# K12H4.5 (Uncharacterized protein K12H4.5), Caenorhabditis elegans [P34526]

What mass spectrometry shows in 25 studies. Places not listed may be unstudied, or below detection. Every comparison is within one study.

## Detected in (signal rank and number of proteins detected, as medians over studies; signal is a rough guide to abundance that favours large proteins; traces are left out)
  whole body — #740 of 5100 (7 studies, 640 to 1100)
  L4 larva — #800 of 3800 (2 studies, 590 to 1000)
  dauer larva — #780 of 3100 (1 study)
  larva — #850 of 3300 (1 study)
  whole animal — #1200 of 5000 (3 studies, 860 to 1300)
  intestine — #940 of 2100 (1 study)
  gonad — #1000 of 2500 (1 study)
  whole organism — #1300 of 4100 (6 studies, 280 to 2500)
  adult worm — #1100 of 2100 (1 study)
  gravid adult — #1500 of 3400 (1 study)
  young adult — #2800 of 5200 (2 studies, 1900 to 3600)

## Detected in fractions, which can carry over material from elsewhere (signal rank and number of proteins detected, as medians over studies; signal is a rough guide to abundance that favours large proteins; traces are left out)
  L4 larva, mitochondria — #510 of 5900 (1 study)
  whole animal, polysomes — #430 of 2900 (1 study)

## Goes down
  insoluble fraction of lysate from non-synchronized hsp-17 deletion Caenorhabditis elegans heated at 37 °C | added Sip1 vs no added chaperone | 2.2x (n=4)

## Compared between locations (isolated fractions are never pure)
  Caenorhabditis elegans | gonad vs intestine, tissue pooled from five worms | 2.9x lower (n=4)
  Caenorhabditis elegans | gonad vs intestine | 2.4x lower (n=3)